Neurospora crassa NCU08379 (Protein transport protein Sec61 subunit beta) [Q7SGN7]

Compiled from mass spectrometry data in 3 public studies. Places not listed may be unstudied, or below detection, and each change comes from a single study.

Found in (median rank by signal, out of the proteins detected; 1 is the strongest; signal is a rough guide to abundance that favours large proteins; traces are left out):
* cultured cells [#1600 of 3200 (2 studies, 1500 to 1700)]
* mycelium [#1800 of 3600 (1 study)]
* conidia [#2100 of 3600 (1 study)]